Title: Peroxisomal targeting signal type 2 receptor, putative (Tc00.1047053506989.160), Trypanosoma cruzi

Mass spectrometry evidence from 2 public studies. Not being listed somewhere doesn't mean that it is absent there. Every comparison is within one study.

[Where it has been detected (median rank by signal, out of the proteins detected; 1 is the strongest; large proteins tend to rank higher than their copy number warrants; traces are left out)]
- cultured cells  no. 880 of 1900 (1 study)
- cultured cells  no. 970 of 1900 (1 study)
- epimastigotes  no. 2500 of 7500 (1 study)